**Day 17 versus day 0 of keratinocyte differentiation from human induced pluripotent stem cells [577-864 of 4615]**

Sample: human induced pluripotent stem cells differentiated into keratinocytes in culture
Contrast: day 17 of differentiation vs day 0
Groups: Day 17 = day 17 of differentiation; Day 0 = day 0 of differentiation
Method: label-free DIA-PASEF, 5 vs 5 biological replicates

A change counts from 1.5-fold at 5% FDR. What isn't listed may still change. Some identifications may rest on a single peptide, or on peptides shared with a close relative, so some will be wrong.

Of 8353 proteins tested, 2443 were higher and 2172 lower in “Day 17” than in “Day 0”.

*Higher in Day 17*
PALM (Paralemmin-1) [O75781]: 6.9-fold, 5/5 agree; PIEZO1 (Piezo-type mechanosensitive ion channel component 1) [Q92508]: 6.8-fold, 5/5 agree; IDUA (Alpha-L-iduronidase) [P35475]: 6.8-fold, 4/4 agree; MVP (Major vault protein) [Q14764]: 6.8-fold, 4/4 agree; CYRIA (CYFIP-related Rac1 interactor A) [Q9H0Q0]: 6.7-fold, 5/5 agree; LIMA1 (LIM domain and actin-binding protein 1) [Q9UHB6]: 6.6-fold, 5/5 agree; POGLUT3 (Protein O-glucosyltransferase 3) [Q7Z4H8]: 6.6-fold, 5/5 agree; LNPEP (Leucyl-cystinyl aminopeptidase) [Q9UIQ6]: 6.6-fold, 5/5 agree; ZC3HAV1L (Zinc finger CCCH-type antiviral protein 1-like) [Q96H79]: 6.5-fold, 5/5 agree; PLAT (Tissue-type plasminogen activator) [P00750]: 6.5-fold, 2/2 agree; ANXA9 (Annexin A9) [O76027]: 6.5-fold, 2/2 agree; CMTM3 (CKLF-like MARVEL transmembrane domain-containing protein 3) [Q96MX0]: 6.4-fold, 5/5 agree; ATP1B1 (Sodium/potassium-transporting ATPase subunit beta-1) [P05026]: 6.4-fold, 5/5 agree; IDH2 (Isocitrate dehydrogenase [NADP], mitochondrial) [P48735]: 6.4-fold, 5/5 agree; PDLIM2 (PDZ and LIM domain protein 2) [Q96JY6]: 6.4-fold, 5/5 agree; PAQR7 (Membrane progestin receptor alpha) [Q86WK9]: 6.4-fold, 3/3 agree; HNMT (Histamine N-methyltransferase) [P50135]: 6.4-fold, 2/2 agree; DGKA (Diacylglycerol kinase alpha) [P23743]: 6.3-fold, 5/5 agree; NUDT19 (Acyl-coenzyme A diphosphatase NUDT19) [A8MXV4]: 6.3-fold, 5/5 agree; PPP1R13L (RelA-associated inhibitor) [Q8WUF5]: 6.3-fold, 5/5 agree; TAPBP (Tapasin) [O15533]: 6.3-fold, 5/5 agree.
ACADS (Short-chain specific acyl-CoA dehydrogenase, mitochondrial) [P16219]: 6.2-fold, 5/5 agree; MYO5B (Unconventional myosin-Vb) [Q9ULV0]: 6.2-fold, 5/5 agree; SH3KBP1 (SH3 domain-containing kinase-binding protein 1) [Q96B97]: 6.2-fold, 5/5 agree; LIMCH1 (LIM and calponin homology domains-containing protein 1) [Q9UPQ0]: 6.2-fold, 3/3 agree; ASAH1 (Acid ceramidase) [Q13510]: 6.2-fold, 5/5 agree; HSPG2 (Basement membrane-specific heparan sulfate proteoglycan core protein) [P98160]: 6.1-fold, 5/5 agree; FZD6 (Frizzled-6) [O60353]: 6.1-fold, 3/3 agree; PKP2 (Plakophilin-2) [Q99959]: 6-fold, 5/5 agree; GALE (UDP-glucose 4-epimerase) [Q14376]: 6-fold, 5/5 agree; UBASH3A (Ubiquitin-associated and SH3 domain-containing protein A) [P57075]: 6-fold, 2/2 agree; DGKB (Diacylglycerol kinase beta) [Q9Y6T7]: 6-fold, 4/4 agree; GYG1 (Glycogenin-1) [P46976]: 6-fold, 5/5 agree; BAG3 (BAG family molecular chaperone regulator 3) [O95817]: 6-fold, 5/5 agree; ELOVL1 (Very long chain fatty acid elongase 1) [Q9BW60]: 5.9-fold, 3/3 agree; NFKB1 (Nuclear factor NF-kappa-B p105 subunit) [P19838]: 5.9-fold, 5/5 agree; ITPRID2 (Protein ITPRID2) [P28290]: 5.9-fold, 3/3 agree; SGPP1 (Sphingosine-1-phosphate phosphatase 1) [Q9BX95]: 5.9-fold, 4/4 agree; APOBEC3C (DNA dC->dU-editing enzyme APOBEC-3C) [Q9NRW3]: 5.9-fold, 5/5 agree; AMOT (Angiomotin) [Q4VCS5]: 5.9-fold, 3/3 agree; GSTK1 (Glutathione S-transferase kappa 1) [Q9Y2Q3]: 5.9-fold, 5/5 agree; MET (Hepatocyte growth factor receptor) [P08581]: 5.9-fold, 3/3 agree.
PALLD (Palladin) [Q8WX93]: 5.9-fold, 5/5 agree; SLC2A3 (Solute carrier family 2, facilitated glucose transporter member 3) [P11169]: 5.8-fold, 5/5 agree; EPS8L1 (Epidermal growth factor receptor kinase substrate 8-like protein 1) [Q8TE68]: 5.8-fold, 5/5 agree; MROH1 (Maestro heat-like repeat-containing protein family member 1) [Q8NDA8]: 5.8-fold, 5/5 agree; CDC42BPG (Serine/threonine-protein kinase MRCK gamma) [Q6DT37]: 5.8-fold, 5/5 agree; MEST (Mesoderm-specific transcript homolog protein) [Q5EB52]: 5.8-fold, 5/5 agree; OPTN (Optineurin) [Q96CV9]: 5.7-fold, 5/5 agree; DDX60L (Probable ATP-dependent RNA helicase DDX60-like) [Q5H9U9]: 5.7-fold, 2/2 agree; TMEM109 (Voltage-gated monoatomic cation channel TMEM109) [Q9BVC6]: 5.7-fold, 5/5 agree; ATP2B4 (Plasma membrane calcium-transporting ATPase 4) [P23634]: 5.7-fold, 5/5 agree; ARRB1 (Beta-arrestin-1) [P49407]: 5.7-fold, 5/5 agree; KLF5 (Krueppel-like factor 5) [Q13887]: 5.6-fold, 2/2 agree; KRT15 (Keratin, type I cytoskeletal 15) [P19012]: 5.6-fold, 4/4 agree; ACTN2 (Alpha-actinin-2) [P35609]: 5.6-fold, 3/3 agree; BLOC1S3 (Biogenesis of lysosome-related organelles complex 1 subunit 3) [Q6QNY0]: 5.6-fold, 5/5 agree; RAB29 (Ras-related protein Rab-7L1) [O14966]: 5.5-fold, 5/5 agree; TMEM263 (Transmembrane protein 263) [Q8WUH6]: 5.5-fold, 5/5 agree; TWF1 (Twinfilin-1) [Q12792]: 5.5-fold, 5/5 agree; GALNT3 (Polypeptide N-acetylgalactosaminyltransferase 3) [Q14435]: 5.5-fold, 5/5 agree; NCEH1 (Neutral cholesterol ester hydrolase 1) [Q6PIU2]: 5.5-fold, 5/5 agree; PSTPIP2 (Proline-serine-threonine phosphatase-interacting protein 2) [Q9H939]: 5.5-fold, 5/5 agree.
SLC17A5 (Sialin) [Q9NRA2]: 5.5-fold, 5/5 agree; SCAMP4 (Secretory carrier-associated membrane protein 4) [Q969E2]: 5.5-fold, 5/5 agree; P4HA2 (Prolyl 4-hydroxylase subunit alpha-2) [O15460]: 5.5-fold, 5/5 agree; STXBP5 (Syntaxin-binding protein 5) [Q5T5C0]: 5.5-fold, 2/2 agree; RRAGB (Ras-related GTP-binding protein B) [Q5VZM2]: 5.4-fold, 3/3 agree; CLTB (Clathrin light chain B) [P09497]: 5.4-fold, 5/5 agree; NEDD4 (E3 ubiquitin-protein ligase NEDD4) [P46934]: 5.4-fold, 5/5 agree; VAMP8 (Vesicle-associated membrane protein 8) [Q9BV40]: 5.4-fold, 5/5 agree; TAOK3 (Serine/threonine-protein kinase TAO3) [Q9H2K8]: 5.4-fold, 5/5 agree; RNH1 (Ribonuclease inhibitor) [P13489]: 5.4-fold, 5/5 agree; NAGK (N-acetyl-D-glucosamine kinase) [Q9UJ70]: 5.4-fold, 5/5 agree; CAMK2D (Calcium/calmodulin-dependent protein kinase type II subunit delta) [Q13557]: 5.3-fold, 5/5 agree; FAM83H (Protein FAM83H) [Q6ZRV2]: 5.3-fold, 5/5 agree; PLEKHA6 (Pleckstrin homology domain-containing family A member 6) [Q9Y2H5]: 5.3-fold, 5/5 agree; LAMC2 (Laminin subunit gamma-2) [Q13753]: 5.3-fold, 4/4 agree; RIGI (Antiviral innate immune response receptor RIG-I) [O95786]: 5.2-fold, 5/5 agree; PPIC (Peptidyl-prolyl cis-trans isomerase C) [P45877]: 5.2-fold, 5/5 agree; LRRC1 (Leucine-rich repeat-containing protein 1) [Q9BTT6]: 5.2-fold, 5/5 agree; COMMD2 (COMM domain-containing protein 2) [Q86X83]: 5.2-fold, 2/2 agree; IQGAP2 (Ras GTPase-activating-like protein IQGAP2) [Q13576]: 5.2-fold, 5/5 agree; CNN1 (Calponin-1) [P51911]: 5.2-fold, 5/5 agree.
TMEM168 (Transmembrane protein 168) [Q9H0V1]: 5.2-fold, 5/5 agree; HMGCL (Hydroxymethylglutaryl-CoA lyase, mitochondrial) [P35914]: 5.2-fold, 5/5 agree; RHOBTB3 (Rho-related BTB domain-containing protein 3) [O94955]: 5.2-fold, 4/4 agree; ENPEP (Glutamyl aminopeptidase) [Q07075]: 5.2-fold, 2/2 agree; RAB25 (Ras-related protein Rab-25) [P57735]: 5.2-fold, 5/5 agree; FLNB (Filamin-B) [O75369]: 5.2-fold, 5/5 agree; ABHD14B (Putative protein-lysine deacylase ABHD14B) [Q96IU4]: 5.2-fold, 5/5 agree.

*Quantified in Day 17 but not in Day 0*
RUNX1 (Runt-related transcription factor 1) [Q01196]: 5/5 replicates; HCAR3 (Hydroxycarboxylic acid receptor 3) [P49019]: 5/5 replicates; MGARP (Protein MGARP) [Q8TDB4]: 5/5 replicates; MX2 (Interferon-induced GTP-binding protein Mx2) [P20592]: 5/5 replicates; ATG4A (Cysteine protease ATG4A) [Q8WYN0]: 5/5 replicates; PTGR3 (Prostaglandin reductase 3) [Q8N4Q0]: 5/5 replicates; KCNN4 (Intermediate conductance calcium-activated potassium channel protein 4) [O15554]: 5/5 replicates; AP1S3 (AP-1 complex subunit sigma-3) [Q96PC3]: 5/5 replicates; SYNPO (Synaptopodin) [Q8N3V7]: 4/5 replicates; MAGIX (PDZ domain-containing protein MAGIX) [Q9H6Y5]: 5/5 replicates; UPK1B (Uroplakin-1b) [O75841]: 5/5 replicates; COL16A1 (Collagen alpha-1(XVI) chain) [Q07092]: 5/5 replicates; PTK2B (Protein-tyrosine kinase 2-beta) [Q14289]: 5/5 replicates; HHAT (Protein-cysteine N-palmitoyltransferase HHAT) [Q5VTY9]: 5/5 replicates; TMTC2 (Protein O-mannosyl-transferase TMTC2) [Q8N394]: 5/5 replicates; SLC8A1 (Sodium/calcium exchanger 1) [P32418]: 5/5 replicates; NMES1 (Normal mucosa of esophagus-specific gene 1 protein) [Q9C002]: 5/5 replicates; ZNF827 (Zinc finger protein 827) [Q17R98]: 5/5 replicates; AQP3 (Aquaporin-3) [Q92482]: 5/5 replicates; SEMA3B (Semaphorin-3B) [Q13214]: 5/5 replicates.
FBXO4 (F-box only protein 4) [Q9UKT5]: 5/5 replicates; SYNPO2 (Synaptopodin-2) [Q9UMS6]: 5/5 replicates; TNFAIP3 (Tumor necrosis factor alpha-induced protein 3) [P21580]: 5/5 replicates; WNT4 (Protein Wnt-4) [P56705]: 5/5 replicates; ACYP2 (Acylphosphatase-2) [P14621]: 5/5 replicates; BHLHE40 (Class E basic helix-loop-helix protein 40) [O14503]: 5/5 replicates; TOR4A (Torsin-4A) [Q9NXH8]: 5/5 replicates; BMPR2 (Bone morphogenetic protein receptor type-2) [Q13873]: 5/5 replicates; P2RX3 (P2X purinoceptor 3) [P56373]: 5/5 replicates; TMEM175 (Endosomal/lysosomal proton channel TMEM175) [Q9BSA9]: 5/5 replicates; B3GNT8 (UDP-GlcNAc:betaGal beta-1,3-N-acetylglucosaminyltransferase 8) [Q7Z7M8]: 5/5 replicates; GLIPR1 (Glioma pathogenesis-related protein 1) [P48060]: 5/5 replicates; ST6GALNAC2 (Alpha-N-acetylgalactosaminide alpha-2,6-sialyltransferase 2) [Q9UJ37]: 5/5 replicates; CBX6 (Chromobox protein homolog 6) [O95503]: 5/5 replicates; PCDHA4 (Protocadherin alpha-4) [Q9UN74]: 5/5 replicates; SSC4D (Scavenger receptor cysteine-rich domain-containing group B protein) [Q8WTU2]: 5/5 replicates; ZNF729 (Zinc finger protein 729) [A6NN14]: 4/5 replicates; SCRN3 (Secernin-3) [Q0VDG4]: 5/5 replicates; SEMA3E (Semaphorin-3E) [O15041]: 5/5 replicates; VSTM2L (V-set and transmembrane domain-containing protein 2-like protein) [Q96N03]: 5/5 replicates.
FLRT2 (Leucine-rich repeat transmembrane protein FLRT2) [O43155]: 5/5 replicates; BTN3A3 (Butyrophilin subfamily 3 member A3) [O00478]: 4/5 replicates; ZNF503 (Zinc finger protein 503) [Q96F45]: 5/5 replicates; TRIM9 (E3 ubiquitin-protein ligase TRIM9) [Q9C026]: 5/5 replicates; PIK3IP1 (Phosphoinositide-3-kinase-interacting protein 1) [Q96FE7]: 5/5 replicates; DSG3 (Desmoglein-3) [P32926]: 5/5 replicates; ABCA12 (Glucosylceramide transporter ABCA12) [Q86UK0]: 5/5 replicates; PLAUR (Urokinase plasminogen activator surface receptor) [Q03405]: 5/5 replicates; SAMTOR (S-adenosylmethionine sensor upstream of mTORC1) [Q1RMZ1]: 5/5 replicates; THSD4 (Thrombospondin type-1 domain-containing protein 4) [Q6ZMP0]: 5/5 replicates; NABP1 (SOSS complex subunit B2) [Q96AH0]: 5/5 replicates; LIPG (Endothelial lipase) [Q9Y5X9]: 4/5 replicates; FOXP4 (Forkhead box protein P4) [Q8IVH2]: 5/5 replicates; TBC1D8B (TBC1 domain family member 8B) [Q0IIM8]: 5/5 replicates; SLCO2A1 (Solute carrier organic anion transporter family member 2A1) [Q92959]: 5/5 replicates; NTN1 (Netrin-1) [O95631]: 5/5 replicates; CCPG1 (Cell cycle progression protein 1) [Q9ULG6]: 5/5 replicates; KCNJ15 (ATP-sensitive inward rectifier potassium channel 15) [Q99712]: 5/5 replicates; CD274 (Programmed cell death 1 ligand 1) [Q9NZQ7]: 4/5 replicates; MAPRE3 (Microtubule-associated protein RP/EB family member 3) [Q9UPY8]: 4/5 replicates.
SLIT2 (Slit homolog 2 protein) [O94813]: 5/5 replicates; METRNL (Meteorin-like protein) [Q641Q3]: 4/5 replicates; FSTL3 (Follistatin-related protein 3) [O95633]: 5/5 replicates; SLC25A51 (Mitochondrial nicotinamide adenine dinucleotide transporter SLC25A51) [Q9H1U9]: 4/5 replicates; HHIP (Hedgehog-interacting protein) [Q96QV1]: 5/5 replicates; CA13 (Carbonic anhydrase 13) [Q8N1Q1]: 5/5 replicates; CXCL16 (C-X-C motif chemokine 16) [Q9H2A7]: 5/5 replicates; MT1G (Metallothionein-1G) [P13640]: 5/5 replicates; FNIP1 (Folliculin-interacting protein 1) [Q8TF40]: 4/5 replicates; COMMD8 (COMM domain-containing protein 8) [Q9NX08]: 4/5 replicates; SLC22A23 (Solute carrier family 22 member 23) [A1A5C7]: 5/5 replicates; HBEGF (Proheparin-binding EGF-like growth factor) [Q99075]: 5/5 replicates; INPP4B (Inositol polyphosphate 4-phosphatase type II) [O15327]: 5/5 replicates; STX11 (Syntaxin-11) [O75558]: 5/5 replicates; APCDD1 (Protein APCDD1) [Q8J025]: 4/5 replicates; GPR155 (Lysosomal cholesterol signaling protein) [Q7Z3F1]: 5/5 replicates; FOSL2 (Fos-related antigen 2) [P15408]: 4/5 replicates; ABLIM3 (Actin-binding LIM protein 3) [O94929]: 5/5 replicates; OASL (2'-5'-oligoadenylate synthase-like protein) [Q15646]: 4/5 replicates; COPZ2 (Coatomer subunit zeta-2) [Q9P299]: 5/5 replicates.
IGFL2 (Insulin growth factor-like family member 2) [Q6UWQ7]: 5/5 replicates; ALPK1 (Alpha-protein kinase 1) [Q96QP1]: 4/5 replicates; MDFIC (MyoD family inhibitor domain-containing protein) [Q9P1T7]: 5/5 replicates; ZDHHC24 (Probable palmitoyltransferase ZDHHC24) [Q6UX98]: 5/5 replicates; SYBU (Syntabulin) [Q9NX95]: 4/5 replicates; FBXL17 (F-box/LRR-repeat protein 17) [Q9UF56]: 5/5 replicates; FAM174A (Membrane protein FAM174A) [Q8TBP5]: 5/5 replicates; TAPBPL (Tapasin-related protein) [Q9BX59]: 5/5 replicates; MT1L (Metallothionein-1L) [Q93083]: 4/5 replicates; ITGB3 (Integrin beta-3) [P05106]: 5/5 replicates.

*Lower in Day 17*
TYMS (Thymidylate synthase) [P04818]: 4.8-fold, 5/5 agree; MCM4 (DNA replication licensing factor MCM4) [P33991]: 4.8-fold, 5/5 agree; MCM6 (DNA replication licensing factor MCM6) [Q14566]: 4.7-fold, 5/5 agree; VWDE (von Willebrand factor D and EGF domain-containing protein) [Q8N2E2]: 4.7-fold, 4/4 agree; LDHAL6B (L-lactate dehydrogenase A-like 6B) [Q9BYZ2]: 4.7-fold, 3/3 agree; DZIP3 (E3 ubiquitin-protein ligase DZIP3) [Q86Y13]: 4.7-fold, 5/5 agree; NGDN (Neuroguidin) [Q8NEJ9]: 4.7-fold, 5/5 agree; AURKA (Aurora kinase A) [O14965]: 4.7-fold, 5/5 agree; ASPM (Abnormal spindle-like microcephaly-associated protein) [Q8IZT6]: 4.6-fold, 5/5 agree; MUTYH (Adenine DNA glycosylase) [Q9UIF7]: 4.6-fold, 4/4 agree; HJURP (Holliday junction recognition protein) [Q8NCD3]: 4.6-fold, 4/4 agree; CKM (Creatine kinase M-type) [P06732]: 4.6-fold, 4/4 agree; COA7 (Cytochrome c oxidase assembly factor 7) [Q96BR5]: 4.6-fold, 5/5 agree; AIF1L (Allograft inflammatory factor 1-like) [Q9BQI0]: 4.6-fold, 5/5 agree; VAT1L (Synaptic vesicle membrane protein VAT-1 homolog-like) [Q9HCJ6]: 4.6-fold, 2/2 agree; OLFML3 (Olfactomedin-like protein 3) [Q9NRN5]: 4.6-fold, 4/4 agree; ARFGEF3 (Brefeldin A-inhibited guanine nucleotide-exchange protein 3) [Q5TH69]: 4.6-fold, 5/5 agree; CENPM (Centromere protein M) [Q9NSP4]: 4.5-fold, 3/3 agree; WEE1 (Wee1-like protein kinase) [P30291]: 4.5-fold, 5/5 agree; ECT2 (Protein ECT2) [Q9H8V3]: 4.5-fold, 5/5 agree; SLC25A21 (Mitochondrial 2-oxodicarboxylate carrier) [Q9BQT8]: 4.5-fold, 5/5 agree; CHAF1A (Chromatin assembly factor 1 subunit A) [Q13111]: 4.5-fold, 5/5 agree; ZNF608 (Zinc finger protein 608) [Q9ULD9]: 4.5-fold, 4/4 agree; PCGF6 (Polycomb group RING finger protein 6) [Q9BYE7]: 4.5-fold, 5/5 agree; GJC1 (Gap junction gamma-1 protein) [P36383]: 4.5-fold, 4/4 agree; CKS1B (Cyclin-dependent kinases regulatory subunit 1) [P61024]: 4.5-fold, 5/5 agree; WDR74 (WD repeat-containing protein 74) [Q6RFH5]: 4.5-fold, 5/5 agree; CHD7 (Chromodomain-helicase-DNA-binding protein 7) [Q9P2D1]: 4.5-fold, 5/5 agree.
RNF138 (E3 ubiquitin-protein ligase RNF138) [Q8WVD3]: 4.5-fold, 5/5 agree; ZNF93 (Zinc finger protein 93) [P35789]: 4.4-fold, 5/5 agree; SIRT1 (NAD-dependent protein deacetylase sirtuin-1) [Q96EB6]: 4.4-fold, 5/5 agree; KIFC1 (Kinesin-like protein KIFC1) [Q9BW19]: 4.4-fold, 5/5 agree; TGIF1 (Homeobox protein TGIF1) [Q15583]: 4.4-fold, 4/4 agree; FADS1 (Acyl-CoA (8-3)-desaturase) [O60427]: 4.4-fold, 5/5 agree; SPDL1 (Protein Spindly) [Q96EA4]: 4.4-fold, 2/2 agree; TCF12 (Transcription factor 12) [Q99081]: 4.4-fold, 5/5 agree; WDR12 (Ribosome biogenesis protein WDR12) [Q9GZL7]: 4.4-fold, 5/5 agree; CMSS1 (Protein CMSS1) [Q9BQ75]: 4.3-fold, 5/5 agree; CEBPZ (CCAAT/enhancer-binding protein zeta) [Q03701]: 4.3-fold, 5/5 agree; BAG2 (BAG family molecular chaperone regulator 2) [O95816]: 4.3-fold, 5/5 agree; NIFK (MKI67 FHA domain-interacting nucleolar phosphoprotein) [Q9BYG3]: 4.3-fold, 5/5 agree; TAF1B (TATA box-binding protein-associated factor RNA polymerase I subunit B) [Q53T94]: 4.3-fold, 5/5 agree; RPL22L1 (Ribosomal protein eL22-like) [Q6P5R6]: 4.3-fold, 5/5 agree; TOP2A (DNA topoisomerase 2-alpha) [P11388]: 4.3-fold, 5/5 agree; GLDC (Glycine dehydrogenase (decarboxylating), mitochondrial) [P23378]: 4.3-fold, 5/5 agree; ABCC4 (ATP-binding cassette sub-family C member 4) [O15439]: 4.3-fold, 3/3 agree; PRIM2 (DNA primase large subunit) [P49643]: 4.3-fold, 5/5 agree; LIG1 (DNA ligase 1) [P18858]: 4.2-fold, 5/5 agree; RRP15 (RRP15-like protein) [Q9Y3B9]: 4.2-fold, 5/5 agree; UTP20 (Small subunit processome component 20 homolog) [O75691]: 4.2-fold, 5/5 agree; PHF20 (PHD finger protein 20) [Q9BVI0]: 4.2-fold, 3/3 agree; WNK2 (Serine/threonine-protein kinase WNK2) [Q9Y3S1]: 4.2-fold, 3/3 agree; RRM2 (Ribonucleoside-diphosphate reductase subunit M2) [P31350]: 4.2-fold, 5/5 agree; FAM83D (Protein FAM83D) [Q9H4H8]: 4.2-fold, 4/4 agree; AGTPBP1 (Cytosolic carboxypeptidase 1) [Q9UPW5]: 4.2-fold, 5/5 agree; NES (Nestin) [P48681]: 4.2-fold, 5/5 agree.
UCHL1 (Ubiquitin carboxyl-terminal hydrolase isozyme L1) [P09936]: 4.2-fold, 5/5 agree; DCLK2 (Serine/threonine-protein kinase DCLK2) [Q8N568]: 4.2-fold, 2/2 agree; CA11 (Carbonic anhydrase-related protein 11) [O75493]: 4.2-fold, 5/5 agree; NOP16 (Nucleolar protein 16) [Q9Y3C1]: 4.2-fold, 5/5 agree; NSA2 (Ribosome biogenesis protein NSA2 homolog) [O95478]: 4.2-fold, 5/5 agree; GINS1 (DNA replication complex GINS protein PSF1) [Q14691]: 4.2-fold, 5/5 agree; TFAP4 (Transcription factor AP-4) [Q01664]: 4.1-fold, 2/2 agree; TXLNG (Gamma-taxilin) [Q9NUQ3]: 4.1-fold, 5/5 agree; NCAPG (Condensin complex subunit 3) [Q9BPX3]: 4.1-fold, 5/5 agree; PSRC1 (Proline/serine-rich coiled-coil protein 1) [Q6PGN9]: 4.1-fold, 5/5 agree; PASK (PAS domain-containing serine/threonine-protein kinase) [Q96RG2]: 4.1-fold, 5/5 agree; SMAP (Small acidic protein) [O00193]: 4.1-fold, 5/5 agree; POLR1G (DNA-directed RNA polymerase I subunit RPA34) [O15446]: 4.1-fold, 5/5 agree; CHAF1B (Chromatin assembly factor 1 subunit B) [Q13112]: 4.1-fold, 5/5 agree; NASP (Nuclear autoantigenic sperm protein) [P49321]: 4.1-fold, 5/5 agree; JPH1 (Junctophilin-1) [Q9HDC5]: 4.1-fold, 5/5 agree; RMI2 (RecQ-mediated genome instability protein 2) [Q96E14]: 4.1-fold, 5/5 agree; MAZ (Myc-associated zinc finger protein) [P56270]: 4-fold, 5/5 agree; FZD2 (Frizzled-2) [Q14332]: 4-fold, 5/5 agree; ZNF532 (Zinc finger protein 532) [Q9HCE3]: 4-fold, 5/5 agree; CDCA8 (Borealin) [Q53HL2]: 4-fold, 5/5 agree; MASTL (Serine/threonine-protein kinase greatwall) [Q96GX5]: 4-fold, 5/5 agree; PUS7L (Pseudouridylate synthase PUS7L) [Q9H0K6]: 4-fold, 4/4 agree; RBPJ (Recombining binding protein suppressor of hairless) [Q06330]: 4-fold, 5/5 agree; KLHDC4 (Kelch domain-containing protein 4) [Q8TBB5]: 4-fold, 5/5 agree; ARHGAP19 (Rho GTPase-activating protein 19) [Q14CB8]: 4-fold, 2/2 agree; DHX33 (ATP-dependent RNA helicase DHX33) [Q9H6R0]: 4-fold, 5/5 agree; GINS3 (DNA replication complex GINS protein PSF3) [Q9BRX5]: 4-fold, 5/5 agree.
ERCC6L (DNA excision repair protein ERCC-6-like) [Q2NKX8]: 3.9-fold, 5/5 agree; MBD3 (Methyl-CpG-binding domain protein 3) [O95983]: 3.9-fold, 5/5 agree; HK2 (Hexokinase-2) [P52789]: 3.9-fold, 5/5 agree; TFB2M (Dimethyladenosine transferase 2, mitochondrial) [Q9H5Q4]: 3.9-fold, 5/5 agree; AKNA (Microtubule organization protein AKNA) [Q7Z591]: 3.9-fold, 2/2 agree; LTV1 (Protein LTV1 homolog) [Q96GA3]: 3.9-fold, 5/5 agree.

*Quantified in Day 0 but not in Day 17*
SGO2 (Shugoshin 2) [Q562F6]: 5/5 replicates; DCAF15 (DDB1- and CUL4-associated factor 15) [Q66K64]: 5/5 replicates; ATF2 (Cyclic AMP-dependent transcription factor ATF-2) [P15336]: 4/5 replicates; WIPF3 (WAS/WASL-interacting protein family member 3) [A6NGB9]: 5/5 replicates; MTFR2 (Mitochondrial fission regulator 2) [Q6P444]: 4/5 replicates; KLHL13 (Kelch-like protein 13) [Q9P2N7]: 4/5 replicates; WFIKKN1 (WAP, Kazal, immunoglobulin, Kunitz and NTR domain-containing protein 1) [Q96NZ8]: 5/5 replicates; RIPOR2 (Rho family-interacting cell polarization regulator 2) [Q9Y4F9]: 5/5 replicates; HRC (Sarcoplasmic reticulum histidine-rich calcium-binding protein) [P23327]: 5/5 replicates; SMIM24 (Small integral membrane protein 24) [O75264]: 5/5 replicates; CLSPN (Claspin) [Q9HAW4]: 5/5 replicates; SPRY4 (Protein sprouty homolog 4) [Q9C004]: 4/5 replicates; TAF10 (Transcription initiation factor TFIID subunit 10) [Q12962]: 5/5 replicates; ZNF114 (Zinc finger protein 114) [Q8NC26]: 5/5 replicates; ZNF814 (Zinc finger protein 814) [B7Z6K7]: 5/5 replicates; PREX1 (Phosphatidylinositol 3,4,5-trisphosphate-dependent Rac exchanger 1 protein) [Q8TCU6]: 5/5 replicates; FRAT2 (GSK-3-binding protein FRAT2) [O75474]: 5/5 replicates.